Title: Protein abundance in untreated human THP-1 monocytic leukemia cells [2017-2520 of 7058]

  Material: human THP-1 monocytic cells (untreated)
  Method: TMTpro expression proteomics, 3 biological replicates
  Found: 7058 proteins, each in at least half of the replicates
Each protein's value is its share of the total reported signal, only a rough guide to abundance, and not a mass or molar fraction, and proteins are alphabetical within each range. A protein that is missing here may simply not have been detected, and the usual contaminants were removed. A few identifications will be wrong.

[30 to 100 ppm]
  AAAS [Q9NRG9]
  AAK1 [Q2M2I8]
  AAMP [Q13685]
  AATF [Q9NY61]
  ABCD1 [P33897]
  ABHD10 [Q9NUJ1]
  ABRAXAS2 [Q15018]
  ACAP2 [Q15057]
  ACBD3 [Q9H3P7]
  ACO1 [P21399]
  ACOT13 [Q9NPJ3]
  ACSF2 [Q96CM8]
  ACTBL2 [Q562R1]
  ADA [P00813]
  ADPGK [Q9BRR6]
  AGFG1 [P52594]
  AGO2 [Q9UKV8]
  AGPAT5 [Q9NUQ2]
  AKAP1 [Q92667]
  AKAP8L [Q9ULX6]
  ALCAM [Q13740]
  ALDH6A1 [Q02252]
  ANAPC1 [Q9H1A4]
  ANKFY1 [Q9P2R3]
  ANKHD1 [Q8IWZ3]
  ANKLE2 [Q86XL3]
  ANPEP [P15144]
  APLP2 [Q06481]
  APMAP [Q9HDC9]
  AQR [O60306]
  ARGLU1 [Q9NWB6]
  ARID1A [O14497]
  ARMC1 [Q9NVT9]
  ARSB [P15848]
  ASCC3 [Q8N3C0]
  ASF1A [Q9Y294]
  ASPSCR1 [Q9BZE9]
  ATAD1 [Q8NBU5]
  ATF7IP [Q6VMQ6]
  ATOX1 [O00244]
  ATP2B4 [P23634]
  ATP5IF1 [Q9UII2]
  ATP5MJ [P56378]
  ATP6V1D [Q9Y5K8]
  BCAS2 [O75934]
  BCKDHA [P12694]
  BID [P55957]
  BPTF [Q12830]
  BTAF1 [O14981]
  BYSL [Q13895]
  C8orf33 [Q9H7E9]
  CALU [O43852]
  CAMSAP1 [Q5T5Y3]
  CARHSP1 [Q9Y2V2]
  CARM1 [Q86X55]
  CASP4 [P49662]
  CASP7 [P55210]
  CBR1 [P16152]
  CBS [P0DN79]
  CCDC12 [Q8WUD4]
  CCDC88B [A6NC98]
  CCZ1B [P86790]
  CD2BP2 [O95400]
  CD44 [P16070]
  CDC73 [Q6P1J9]
  CDK11B [P21127]
  CDK13 [Q14004]
  CDK2 [P24941]
  CDK5 [Q00535]
  CELF1 [Q92879]
  CENPF [P49454]
  CGGBP1 [Q9UFW8]
  CHAF1B [Q13112]
  CHCHD2 [Q9Y6H1]
  CHD1L [Q86WJ1]
  CHMP3 [Q9Y3E7]
  CHMP4A [Q9BY43]
  CHMP5 [Q9NZZ3]
  CIT [O14578]
  CKS1B [P61024]
  CLASP1 [Q7Z460]
  CLASP2 [O75122]
  CLTA [P09496]
  CMAS [Q8NFW8]
  CMPK2 [Q5EBM0]
  CNN3 [Q15417]
  CNOT2 [Q9NZN8]
  COIL [P38432]
  COPE [O14579]
  COPS8 [Q99627]
  CPM [P14384]
  CREB1 [P16220]
  CRNKL1 [Q9BZJ0]
  CRYZ [Q08257]
  CRYZL1 [O95825]
  CSNK2A2 [P19784]
  CSTF2 [P33240]
  CTDP1 [Q9Y5B0]
  CTDSPL2 [Q05D32]
  CTTN [Q14247]
  CUX1 [P39880]
  CWC15 [Q9P013]
  CWF19L1 [Q69YN2]
  CYB5R3 [P00387]
  CZIB [Q9NWV4]
  DAP [P51397]
  DARS2 [Q6PI48]
  DBN1 [Q16643]
  DCAF13 [Q9NV06]
  DCAF7 [P61962]
  DCTN3 [O75935]
  DCTN6 [O00399]
  DDX19B [Q9UMR2]
  DDX50 [Q9BQ39]
  DDX60L [Q5H9U9]
  DENND10 [Q8TCE6]
  DHFR [P00374]
  DHPS [P49366]
  DHX37 [Q8IY37]
  DHX38 [Q92620]
  DNAAF10 [Q96MX6]
  DNAJA3 [Q96EY1]
  DNAJC21 [Q5F1R6]
  DNASE2 [O00115]
  DPF2 [Q92785]
  DPM1 [O60762]
  DSG2 [Q14126]
  DYNLL2 [Q96FJ2]
  DYNLRB1 [Q9NP97]
  ECPAS [Q5VYK3]
  EEF1A2 [Q05639]
  EFL1 [Q7Z2Z2]
  EGLN1 [Q9GZT9]
  EHMT2 [Q96KQ7]
  EI24 [O14681]
  EIF3M [Q7L2H7]
  EIF4ENIF1 [Q9NRA8]
  ELOC [Q15369]
  EMG1 [Q92979]
  EML2 [O95834]
  EML4 [Q9HC35]
  EP300 [Q09472]
  EPN1 [Q9Y6I3]
  EPS15 [P42566]
  EXOSC3 [Q9NQT5]
  EXOSC7 [Q15024]
  EZH2 [Q15910]
  FAM107B [Q9H098]
  FAR1 [Q8WVX9]
  FECH [P22830]
  FIP1L1 [Q6UN15]
  FKBP2 [P26885]
  FLNA [P21333]
  FNBP1 [Q96RU3]
  FNTA [P49354]
  FOXK1 [P85037]
  FTL [P02792]
  FUNDC2 [Q9BWH2]
  GABPA [Q06546]
  GADD45GIP1 [Q8TAE8]
  GAPVD1 [Q14C86]
  GATAD2B [Q8WXI9]
  GBF1 [Q92538]
  GGA1 [Q9UJY5]
  GGACT [Q9BVM4]
  GINS2 [Q9Y248]
  GLUL [P15104]
  GM2A [P17900]
  GMIP [Q9P107]
  GMPR2 [Q9P2T1]
  GNAI3 [P08754]
  GNAS [Q5JWF2]
  GNB4 [Q9HAV0]
  GNL2 [Q13823]
  GOLGA5 [Q8TBA6]
  GOLIM4 [O00461]
  GOLPH3 [Q9H4A6]
  GPD1L [Q8N335]
  GPHN [Q9NQX3]
  GRHPR [Q9UBQ7]
  GRIPAP1 [Q4V328]
  GRN [P28799]
  GSPT2 [Q8IYD1]
  GSTM1 [P09488]
  GTF2B [Q00403]
  GTF2E2 [P29084]
  GTF3C1 [Q12789]
  GTF3C4 [Q9UKN8]
  GTPBP1 [O00178]
  H2AJ [Q9BTM1]
  HCCS [P53701]
  HEATR1 [Q9H583]
  HECTD1 [Q9ULT8]
  HELLS [Q9NRZ9]
  HGH1 [Q9BTY7]
  HIRIP3 [Q9BW71]
  HM13 [Q8TCT9]
  HMGN3 [Q15651]
  HMMR [O75330]
  HSDL2 [Q6YN16]
  IDH3G [P51553]
  IFI16 [Q16666]
  IFT27 [Q9BW83]
  IGBP1 [P78318]
  IGLL5 [B9A064]
  INPPL1 [O15357]
  INTS13 [Q9NVM9]
  IPO4 [Q8TEX9]
  IPO9 [Q96P70]
  ISG15 [P05161]
  ISY1 [Q9ULR0]
  ITGA4 [P13612]
  JMJD6 [Q6NYC1]
  JPT1 [Q9UK76]
  KIAA0930 [Q6ICG6]
  KIAA1143 [Q96AT1]
  KIF23 [Q02241]
  KIF2A [O00139]
  KPNA1 [P52294]
  LEMD3 [Q9Y2U8]
  LILRB4 [Q8NHJ6]
  LMO7 [Q8WWI1]
  LNPEP [Q9UIQ6]
  LPP [Q93052]
  LSM14B [Q9BX40]
  LSM3 [P62310]
  LSM7 [Q9UK45]
  LSM8 [O95777]
  LTV1 [Q96GA3]
  LUC7L [Q9NQ29]
  LUZP1 [Q86V48]
  MARCKS [P29966]
  MCCC1 [Q96RQ3]
  MDC1 [Q14676]
  MICOS13 [Q5XKP0]
  MICU1 [Q9BPX6]
  MLH1 [P40692]
  MOB1B [Q7L9L4]
  MOGS [Q13724]
  MORC2 [Q9Y6X9]
  MORC4 [Q8TE76]
  MPG [P29372]
  MPP1 [Q00013]
  MRPL22 [Q9NWU5]
  MRPL30 [Q8TCC3]
  MRPL32 [Q9BYC8]
  MRPL33 [O75394]
  MRPL37 [Q9BZE1]
  MRPL40 [Q9NQ50]
  MRPL44 [Q9H9J2]
  MRPL45 [Q9BRJ2]
  MRPL46 [Q9H2W6]
  MRPL57 [Q9BQC6]
  MRPS11 [P82912]
  MRPS27 [Q92552]
  MRPS31 [Q92665]
  MRPS35 [P82673]
  MRPS7 [Q9Y2R9]
  MSRA [Q9UJ68]
  MSRB2 [Q9Y3D2]
  MTHFD2 [P13995]
  MTMR6 [Q9Y217]
  MX2 [P20592]
  MYCBP2 [O75592]
  MYH16 [Q9H6N6]
  MYOF [Q9NZM1]
  NADK2 [Q4G0N4]
  NCAM2 [O15394]
  NCAPG [Q9BPX3]
  NCBP1 [Q09161]
  NCLN [Q969V3]
  NDC80 [O14777]
  NDRG1 [Q92597]
  NDUFA13 [Q9P0J0]
  NDUFA2 [O43678]
  NDUFAB1 [O14561]
  NDUFAF2 [Q8N183]
  NDUFB5 [O43674]
  NDUFS3 [O75489]
  NECTIN2 [Q92692]
  NFKB1 [P19838]
  NFU1 [Q9UMS0]
  NGDN [Q8NEJ9]
  NGLY1 [Q96IV0]
  NHLRC2 [Q8NBF2]
  NIBAN2 [Q96TA1]
  NMD3 [Q96D46]
  NOB1 [Q9ULX3]
  NOC4L [Q9BVI4]
  NOL6 [Q9H6R4]
  NOP10 [Q9NPE3]
  NOP14 [P78316]
  NPM3 [O75607]
  NQO1 [P15559]
  NQO2 [P16083]
  NR3C1 [P04150]
  NSFL1C [Q9UNZ2]
  NSRP1 [Q9H0G5]
  NUB1 [Q9Y5A7]
  NUBP1 [P53384]
  NUBP2 [Q9Y5Y2]
  NUCKS1 [Q9H1E3]
  NUDCD2 [Q8WVJ2]
  NUDCD3 [Q8IVD9]
  NUP43 [Q8NFH3]
  NUP85 [Q9BW27]
  NXF1 [Q9UBU9]
  OAS2 [P29728]
  OAS3 [Q9Y6K5]
  OGFR [Q9NZT2]
  OSBPL8 [Q9BZF1]
  OTUD6B [Q8N6M0]
  PAIP1 [Q9H074]
  PAK1 [Q13153]
  PAM16 [Q9Y3D7]
  PARN [O95453]
  PARP14 [Q460N5]
  PBRM1 [Q86U86]
  PCBD1 [P61457]
  PCBP3 [P57721]
  PCID2 [Q5JVF3]
  PDCL3 [Q9H2J4]
  PDIA5 [Q14554]
  PDLIM2 [Q96JY6]
  PELO [Q9BRX2]
  PELP1 [Q8IZL8]
  PFDN1 [O60925]
  PGRMC2 [O15173]
  PIP4K2A [P48426]
  PIP4K2B [P78356]
  PLCB3 [Q01970]
  PLD4 [Q96BZ4]
  PLXNB2 [O15031]
  PM20D2 [Q8IYS1]
  PMM2 [O15305]
  PNKP [Q96T60]
  POLE3 [Q9NRF9]
  POLR1B [Q9H9Y6]
  POLR1E [Q9GZS1]
  POLR2L [P62875]
  POM121C [A8CG34]
  PPM1A [P35813]
  PPP2R5D [Q14738]
  PPP4R2 [Q9NY27]
  PQBP1 [O60828]
  PRC1 [O43663]
  PREPL [Q4J6C6]
  PRPF38B [Q5VTL8]
  PRRC2B [Q5JSZ5]
  PSME3IP1 [Q9GZU8]
  PTCD3 [Q96EY7]
  PTDSS1 [P48651]
  PTGES2 [Q9H7Z7]
  PTGR1 [Q14914]
  PTK2B [Q14289]
  PTPA [Q15257]
  PTPN7 [P35236]
  PTPRJ [Q12913]
  PTRHD1 [Q6GMV3]
  PURB [Q96QR8]
  PXK [Q7Z7A4]
  PXN [P49023]
  PYCR3 [Q53H96]
  QRICH1 [Q2TAL8]
  RAB32 [Q13637]
  RAB5A [P20339]
  RABGGTA [Q92696]
  RABL6 [Q3YEC7]
  RALA [P11233]
  RAP1A [P62834]
  RBKS [Q9H477]
  RCSD1 [Q6JBY9]
  REPS1 [Q96D71]
  RFC3 [P40938]
  RFC5 [P40937]
  RHOT2 [Q8IXI1]
  RIC8A [Q9NPQ8]
  RNF113A [O15541]
  RNF114 [Q9Y508]
  RNGTT [O60942]
  RO60 [P10155]
  RP2 [O75695]
  RPA2 [P15927]
  RPL22L1 [Q6P5R6]
  RPL26L1 [Q9UNX3]
  RPS6KA3 [P51812]
  RREB1 [Q92766]
  RRP9 [O43818]
  RSL24D1 [Q9UHA3]
  RTCA [O00442]
  RWDD1 [Q9H446]
  S100A6 [P06703]
  SATB2 [Q9UPW6]
  SCAF1 [Q9H7N4]
  SCAF8 [Q9UPN6]
  SCLY [Q96I15]
  SCYL2 [Q6P3W7]
  SDCBP [O00560]
  SDSL [Q96GA7]
  SEPTIN5 [Q99719]
  SETD2 [Q9BYW2]
  SETDB1 [Q15047]
  SETX [Q7Z333]
  SFSWAP [Q12872]
  SH3BP1 [Q9Y3L3]
  SHCBP1 [Q8NEM2]
  SHOC2 [Q9UQ13]
  SIPA1 [Q96FS4]
  SLAIN2 [Q9P270]
  SLFN11 [Q7Z7L1]
  SLU7 [O95391]
  SMARCAD1 [Q9H4L7]
  SMARCB1 [Q12824]
  SMARCD2 [Q92925]
  SMC6 [Q96SB8]
  SNX12 [Q9UMY4]
  SNX9 [Q9Y5X1]
  SPATS2L [Q9NUQ6]
  SPC25 [Q9HBM1]
  SPN [P16150]
  SPTLC1 [O15269]
  SRI [P30626]
  SRSF4 [Q08170]
  SSH3 [Q8TE77]
  SSR4 [P51571]
  ST14 [Q9Y5Y6]
  STK26 [Q9P289]
  STK3 [Q13188]
  STRN [O43815]
  STT3A [P46977]
  STT3B [Q8TCJ2]
  STX4 [Q12846]
  SULT1A1 [P50225]
  SUMF2 [Q8NBJ7]
  SUPV3L1 [Q8IYB8]
  SYAP1 [Q96A49]
  TAF10 [Q12962]
  TAP2 [Q03519]
  TAX1BP1 [Q86VP1]
  TBC1D13 [Q9NVG8]
  TBRG4 [Q969Z0]
  TGOLN2 [O43493]
  THOC1 [Q96FV9]
  THOC7 [Q6I9Y2]
  TIMM50 [Q3ZCQ8]
  TLN2 [Q9Y4G6]
  TMA16 [Q96EY4]
  TMED7 [Q9Y3B3]
  TMEM109 [Q9BVC6]
  TMX2 [Q9Y320]
  TONSL [Q96HA7]
  TOPBP1 [Q92547]
  TP53BP1 [Q12888]
  TRA2A [Q13595]
  TRIM21 [P19474]
  TRIP13 [Q15645]
  TRMT1 [Q9NXH9]
  TRMT112 [Q9UI30]
  TRMT2A [Q8IZ69]
  TRNT1 [Q96Q11]
  TSPAN3 [O60637]
  TST [Q16762]
  TTC4 [O95801]
  TTK [P33981]
  TUBB4A [P04350]
  TUBGCP2 [Q9BSJ2]
  TWF1 [Q12792]
  UBA5 [Q9GZZ9]
  UBA52 [P62987]
  UBE2C [O00762]
  UBE2J1 [Q9Y385]
  UBE2O [Q9C0C9]
  UBE2S [Q16763]
  UBFD1 [O14562]
  UBQLN4 [Q9NRR5]
  UBXN1 [Q04323]
  UBXN7 [O94888]
  UROD [P06132]
  USP39 [Q53GS9]
  USP47 [Q96K76]
  USP8 [P40818]
  USP9X [Q93008]
  UTP23 [Q9BRU9]
  UTRN [P46939]
  VPS28 [Q9UK41]
  VPS36 [Q86VN1]
  WAPL [Q7Z5K2]
  WBP4 [O75554]
  WDFY1 [Q8IWB7]
  WDR33 [Q9C0J8]
  WDR36 [Q8NI36]
  WIZ [O95785]
  WTAP [Q15007]
  YTHDC1 [Q96MU7]
  YTHDF1 [Q9BYJ9]
  ZEB2 [O60315]
  ZFAND1 [Q8TCF1]
  ZMYM3 [Q14202]
  ZMYND8 [Q9ULU4]
  ZNF22 [P17026]
  ZNF326 [Q5BKZ1]
  ZNF512B [Q96KM6]
  ZPR1 [O75312]
  ZW10 [O43264]